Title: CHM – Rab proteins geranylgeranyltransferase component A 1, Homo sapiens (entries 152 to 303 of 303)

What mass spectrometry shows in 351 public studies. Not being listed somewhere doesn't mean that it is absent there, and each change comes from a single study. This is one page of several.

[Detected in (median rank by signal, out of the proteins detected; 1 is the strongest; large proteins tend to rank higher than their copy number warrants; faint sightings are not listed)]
SK-N-BE(2) cells; rank 4300 of 7600 (1 study)
urothelial cells; rank 4300 of 7500 (1 study)
SW480 cells; rank 4500 of 8200 (4 studies, 2100 to 5700)
prostate cancer cells; rank 4800 of 9600 (1 study)
TIG-3 cells; rank 4000 of 6700 (1 study)
urothelial cells (Homo sapiens with BK polyomavirus); rank 4300 of 7500 (1 study)
induced neurons; rank 4300 of 7600 (3 studies, 2600 to 5500)
pleura; rank 3700 of 5500 (1 study)
DLD-1 cells; rank 4700 of 8900 (3 studies, 3000 to 5500)
LNCaP cells; rank 4000 of 6300 (4 studies, 2100 to 5200)
SNU-423 cells; rank 4100 of 6600 (1 study)
MCF10A cells; rank 4300 of 7400 (3 studies, 4000 to 4700)
Ewing sarcoma xenograft tumors (Homo sapiens with Mus musculus); rank 3700 of 5600 (1 study)
A549 cells (Homo sapiens with Simian adenovirus Y25 with Severe acute respiratory syndrome coronavirus 2); rank 4000 of 6400 (1 study)
organotypic epidermis; rank 4100 of 6700 (1 study)
SW620 cells; rank 4100 of 6800 (3 studies, 3700 to 4200)
MM.1S cells; rank 4200 of 6800 (2 studies, 3700 to 4600)
ovarian clear cell carcinoma cells; rank 3900 of 6100 (1 study)
DU145 cells; rank 4000 of 6200 (2 studies, 3800 to 4200)
left ventricle; rank 3800 of 5600 (2 studies, 3400 to 4300)
HepG2 cells; rank 4600 of 8000 (10 studies, middle half 3700 to 5100)
foreskin fibroblasts; rank 4300 of 7200 (1 study)
MDA-MB-231 cells; rank 4200 of 6800 (8 studies, middle half 3600 to 4800)
pancreatic cancer cells; rank 4100 of 6300 (1 study)
TT cells; rank 4600 of 8100 (1 study)
midbrain organoids; rank 4100 of 6300 (1 study)
HT-29 cells; rank 4700 of 8300 (4 studies, 3700 to 5100)
U1 cells (Homo sapiens with Human immunodeficiency virus 1); rank 4100 of 6400 (1 study)
metastatic pancreatic ductal adenocarcinoma tumor; rank 4300 of 7000 (1 study)
A549-hACE2 cells (Homo sapiens with Severe acute respiratory syndrome coronavirus 2); rank 4200 of 6700 (1 study)
Mast97 cells; rank 4800 of 8700 (1 study)
PSN1 cells; rank 4900 of 8900 (1 study)
glioblastoma cells; rank 4400 of 7200 (1 study)
LPS141 cells; rank 4300 of 6600 (1 study)
MIA PaCa-2 cells; rank 4200 of 6500 (6 studies, 3200 to 4600)
Merkel cell carcinoma xenograft tumor (Homo sapiens with Mus musculus); rank 5500 of 11000 (1 study)
A549-ACE2 cells (Homo sapiens with Severe acute respiratory syndrome-related coronavirus); rank 4000 of 5700 (1 study)
A549-hACE2 cells; rank 4300 of 6700 (1 study)
AC16 cells; rank 4300 of 6500 (2 studies, 4200 to 4300)
brain endothelial cells; rank 4900 of 8500 (1 study)
colorectal tumor; rank 5300 of 10000 (1 study)
lung endothelial cells; rank 4900 of 8500 (1 study)
trophectoderm-like cells; rank 5000 of 8600 (1 study)
mesangial cells; rank 4400 of 6800 (1 study)
head and neck squamous cell carcinoma tumor; rank 5200 of 9200 (1 study)
BT-549 cells; rank 4600 of 7200 (2 studies, 4400 to 4900)
SEM cells; rank 4900 of 8100 (1 study)
293T cells (Homo sapiens with Severe acute respiratory syndrome coronavirus 2); rank 4700 of 7600 (1 study)
SK-MEL-2 cells; rank 4400 of 6600 (1 study)
iPSC-derived neurons; rank 4700 of 7500 (2 studies, 4600 to 4800)
colorectal cancer organoids; rank 4300 of 6200 (1 study)
U937 cells; rank 4500 of 6800 (2 studies, 3900 to 5100)
liver sinusoidal endothelial cells; rank 4500 of 6800 (1 study)
iPSC-derived astrocytes (Homo sapiens with JC polyomavirus); rank 4700 of 7600 (1 study)
293T cells; rank 4800 of 7600 (1 study)
colon cancer cells; rank 4300 of 6100 (1 study)
lymphoma cell lines; rank 5300 of 9100 (1 study)
breast; rank 4700 of 7300 (1 study)
HaCaT cells; rank 5200 of 9000 (2 studies, 5100 to 5300)
blood outgrowth endothelial cells; rank 5000 of 8300 (1 study)
MCF7 cells; rank 4700 of 7300 (7 studies, 2500 to 5300)
liver endothelial cells; rank 5100 of 8400 (1 study)
MFM223 and MDA-MB-231 cells; rank 4600 of 6900 (1 study)
SW1463 cells; rank 5200 of 8600 (1 study)
mesenchymal stem cells; rank 4600 of 6900 (2 studies, 4100 to 5100)
cholangiocytes; rank 4800 of 7500 (1 study)
aortic endothelial cells; rank 5200 of 8600 (1 study)
patient-derived tumoroids; rank 4500 of 6600 (1 study)
NCI-H660 cells; rank 5400 of 9500 (1 study)
RC-K8 cells; rank 5000 of 7800 (1 study)
melanoma; rank 4800 of 7400 (2 studies, 4600 to 5100)
OPM-2 cells; rank 5100 of 8100 (1 study)
fibroblasts (Homo sapiens with Human betaherpesvirus 5); rank 4700 of 6900 (1 study)
pancreatic tumor; rank 5100 of 8200 (2 studies, 4900 to 5300)
LS1034 cells; rank 5000 of 7900 (1 study)
NALM-6 cells; rank 5100 of 8100 (1 study)
QBI-293 cells; rank 4700 of 7000 (1 study)
BE(2)-C cells; rank 4900 of 7400 (1 study)
HEK293 Flp-In cells; rank 5300 of 8400 (1 study)
TEX cells; rank 4700 of 6800 (1 study)
Ewing sarcoma cells; rank 4900 of 7300 (1 study)
MAST109 cells; rank 5400 of 8700 (1 study)
KCNR cells; rank 5400 of 8700 (1 study)
cardiac endothelial cells; rank 5300 of 8400 (1 study)
Huh7 cells; rank 4900 of 7200 (3 studies, 4200 to 6600)
kidney endothelial cells; rank 5400 of 8500 (1 study)
retinal pigment epithelium; rank 5000 of 7100 (1 study)
ovarian tumor; rank 5600 of 8900 (1 study)
cancer cell lines; rank 5100 of 7300 (1 study)
MCF7 and T47D cells; rank 5200 of 7400 (1 study)
KYSE-270 cells; rank 5500 of 8300 (1 study)
ARPE-19 cells; rank 5500 of 8300 (1 study)
HMy2.C1R cells; rank 5400 of 7700 (1 study)
LS180 cells; rank 6400 of 11000 (1 study)
endothelial colony forming cells; rank 5700 of 8300 (1 study)

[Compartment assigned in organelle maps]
cytosol; U2OS cells, Flp-In 293 cells, SGBS adipocytes, CFBE41o- cells
cytosol, including cytoskeleton; HCC827 cells, MCF7 cells

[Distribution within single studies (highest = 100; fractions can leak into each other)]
HCC38 cells 100, HCC1143 cells 95, MDA-MB-157 cells 82, CAL-51 cells 73, down to T47D cells 45
SK-MEL-1 cells 100, G-361 cells 71, SK-MEL-3 cells 62, SH-4 cells 55, down to RPMI-7951 cells 30
NALM-16 cells 100, Kasumi-10 cells 97, LC4-1 cells 90, CCRF-CEM cells 80, down to 697 cells 41
COR-L24 cells 100, TT cells 53, KYSE-270 cells 27, SU.86.86 cells 13
HLE cells 100, PH5CH hepatocytes 90, HLF cells 90, SNU-387 cells 80, down to Huh7 cells 7
NCI-H2030 cells 100, NCI-H1975 cells 91, SK-MEL-2 cells 62, LPS141 cells 51, down to K562 cells 4
AsPC-1 cells 100, Panc 10.05 cells 80, SW1990 cells 79, PANC-1 cells 55, down to HPAC cells 23
HLE cells 100, PH5CH cells 90, HLF cells 89, SNU-387 cells 79, down to Huh7 cells 7

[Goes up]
SARS-CoV-2 infection (24 h) vs mock — human Calu-3 cells — 1.7× (n=3)
cortical organoids (IDMA medium) vs undifferentiated iPSCs — 10-week cortical organoids differentiated from human induced pluripotent stem cells vs human induced pluripotent stem cells (UCLiOO017-A-1 line) — quantified only in IDMA organoid (n=3)
cortical organoids (BrainPhys medium) vs undifferentiated iPSCs — 10-week cortical organoids differentiated from human induced pluripotent stem cells vs human induced pluripotent stem cells (UCLiOO017-A-1 line) — quantified only in BrainPhys organoid (n=3)
simvastatin (25 µM, 48 h) vs vehicle control — human HepG2 cells — quantified only in simvastatin (n=3, technical repeats)
Ngn2-induced neurons (18 days) vs hiPSCs — human hiPSC-derived Ngn2-induced neurons vs human hiPSCs — 3.2× (n=2)
ATG12 knockout vs wild type — day-12 induced neurons derived from human H9 embryonic stem cells — 1.3× (n=4)
ATG12 knockout vs wild type — human H9 embryonic stem cell-derived induced neurons at day 20 of differentiation — 1.4× (n=4)
day 21 of neuronal differentiation vs undifferentiated iPSCs — human KOLF2.1J iPSCs differentiated into neurons in culture — 1.5× (n=5)
10 nM R1881 vs ethanol vehicle — human LNCaP cells grown in charcoal-stripped serum medium — 1.9× (n=3)
JWJ-01-306 (5 days) vs DMSO — human pancreatic ductal adenocarcinoma cells — 1.9× (n=3)
day 59 duct-like organoids vs day 13 pancreatic progenitors — pancreatic cells differentiated in vitro from human embryonic stem cell line HUES8 — 1.4× (n=3)
PC3 prostate cancer cells vs benign RWPE-1 cells, both in MEM — human PC3 prostate cancer cells vs human RWPE-1 benign prostate epithelial cells — 1.7× (n=3)
BCH-HSP-C01 vs DMSO vehicle, in AP4B1 wild type cells — retinoic acid-differentiated human SH-SY5Y neuroblastoma cells — 1.5× (n=6)
MZ1-resistant vs parental — human SUM159 breast cancer cells — 1.6× (n=4)
MVA infection with cytosine arabinoside (12 h) vs mock-infected (12 h) — PMA-differentiated human THP-1 macrophages — 1.4× (n=2)
prostratin vs untreated — human U1 promonocytic cells latently infected with HIV-1 — 1.3× (n=3)

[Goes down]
triple-negative breast tumor vs matched adjacent non-tumor tissue — surgically resected breast tissue from patients with triple-negative breast cancer — 3.5× (n=9)
TGFB1 (10 ng/mL, 48 h) vs untreated — human HCCLM3 hepatocellular carcinoma cells — 1.5× (n=3)
indisulam (24 h) vs DMSO — human HCT116 cells — 1.8× (n=6)
hypoxia (1% O2, 1 week) vs normoxia (21% O2) — human HEK293 wild-type cells — 1.6× (n=3)
day 1 vs day 0 of neuronal differentiation — H9 human embryonic stem cells differentiating into induced neurons by NGN2 induction — 1.7× (n=2)
day 2 vs day 0 of neuronal differentiation — H9 human embryonic stem cells differentiating into induced neurons by NGN2 induction — 1.9× (n=2)
day 4 vs day 0 of neuronal differentiation — H9 human embryonic stem cells differentiating into induced neurons by NGN2 induction — 2.5× (n=2)
day 6 vs day 0 of neuronal differentiation — H9 human embryonic stem cells differentiating into induced neurons by NGN2 induction — 2.3× (n=2); this study has 3 more such comparisons
day 3 of neuronal differentiation vs undifferentiated iPSCs — human KOLF2.1J iPSCs differentiated into neurons in culture — 1.6× (n=5)
day 7 of differentiation vs day 0 iPSCs — human Ff-I01 iPSCs differentiated into hepatocyte-like cells in 2D culture — 2.4× (n=3)
day 9 of differentiation vs day 0 iPSCs — human Ff-I01 iPSCs differentiated into hepatocyte-like cells in 2D culture — 2.2× (n=3)
day 11 of differentiation vs day 0 iPSCs — human Ff-I01 iPSCs differentiated into hepatocyte-like cells in 2D culture — 1.8× (n=3)
day 13 of differentiation vs day 0 iPSCs — human Ff-I01 iPSCs differentiated into hepatocyte-like cells in 2D culture — 1.4× (n=3)
day 17 of differentiation vs day 0 iPSCs — human Ff-I01 iPSCs differentiated into hepatocyte-like cells in 2D culture — 1.7× (n=2)
chronic BRAF-inhibitor resistant vs parental, both DMSO-treated — human K029A melanoma cells — 1.6× (n=3)
differentiation day 1 (24 h) vs proliferating myoblasts (day -1) — immortalized human KM155C25 skeletal muscle satellite cells — 1.4× (n=3)
differentiation day 2 (48 h) vs proliferating myoblasts (day -1) — immortalized human KM155C25 skeletal muscle satellite cells — 1.3× (n=3)
differentiation day 4 (96 h) vs proliferating myoblasts (day -1) — immortalized human KM155C25 skeletal muscle satellite cells — 1.4× (n=3)
palbociclib (7 days) vs DMSO, serum-free medium for the last 24 h — human MDA-MB-231 breast cancer cells — 1.3× (n=3)
5 uM brequinar (7 days) vs DMSO — human PaTu-8902 pancreatic cancer cells — 1.4× (n=3)
5 uM brequinar (24 h) vs DMSO — human PaTu-8988T pancreatic cancer cells — 1.4× (n=3)
500 nM decitabine vs untreated — human SKOV3-IP1 ovarian cancer cells — 1.9× (n=3)
temozolomide for 6 days vs untreated — human U251 glioblastoma cells under continuous temozolomide treatment — 1.8× (n=5)

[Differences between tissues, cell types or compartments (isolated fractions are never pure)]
late vs early endosomes, infected without amphotericin B — Homo sapiens A549 cells — 2.1× higher (n=3)
primary adipocytes vs stromal vascular fraction — Homo sapiens — 8.8× higher (n=7)
nucleus vs cytosol, resting cells — Homo sapiens CD4+ T cells — 3.9× lower (n=3)
membrane/organelle fraction vs cytosol, resting cells — Homo sapiens CD4+ T cells — 2.7× lower (n=3)
HepG2 cells vs PH5CH hepatocytes — Homo sapiens — 2.5× lower (n=3)
KURAMOCHI vs NIHOVCAR3 cells — Homo sapiens — 2.1× lower (n=6)

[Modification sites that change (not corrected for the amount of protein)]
S651 phosphorylation (P24386): DYRK1B-SFB overexpression (doxycycline, 36 h) vs DYRK1B control line — human RPE1 epithelial cells — 2.8× higher (n=2)
S652 phosphorylation (P24386): Prostetin (250 nM, 1 h) vs DMSO, both stimulated with bFGF — human D425 medulloblastoma cells — 1.4× lower (n=3)